Title: EXOSC7 (Uncharacterized protein) in Gallus gallus

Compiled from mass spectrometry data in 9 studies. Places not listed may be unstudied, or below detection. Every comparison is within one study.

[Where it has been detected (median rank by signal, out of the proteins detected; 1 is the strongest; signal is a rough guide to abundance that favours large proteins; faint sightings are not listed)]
  DT40 cells	#1300 of 5100 (2 studies, 900 to 1800)
  embryonic fibroblasts	#1000 of 2300 (1 study)
  midbrain	#1800 of 5800 (1 study)
  chondrogenic micromass culture	#2200 of 5900 (1 study)
  liver	#2400 of 5300 (1 study)
  brain	#3500 of 6300 (1 study)
  bursa of Fabricius (Gallus gallus with Reticuloendotheliosis virus)	#3500 of 5600 (1 study)

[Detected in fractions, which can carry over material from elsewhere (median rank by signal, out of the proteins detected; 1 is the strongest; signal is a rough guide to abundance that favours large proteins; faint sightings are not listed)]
  DT40 cells, chromatin	#1700 of 5700 (1 study)

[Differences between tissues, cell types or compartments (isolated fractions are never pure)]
  migrasomes (collagen) vs cell body — Gallus gallus embryo cells — 1.4x lower (n=3)